## LLGL scribble cell polarity complex component 1 (LLGL1) in Chlorocebus sabaeus

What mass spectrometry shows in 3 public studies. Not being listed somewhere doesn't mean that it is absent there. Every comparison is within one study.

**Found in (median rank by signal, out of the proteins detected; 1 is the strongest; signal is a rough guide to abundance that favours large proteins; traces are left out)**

- COS-7 cells  #2200 of 7900 (1 study)
- Vero E6 cells (Chlorocebus sabaeus with Severe acute respiratory syndrome coronavirus 2)  #3000 of 5300 (2 studies, 3000 to 3100)
- Vero E6 cells  #3300 of 6100 (1 study)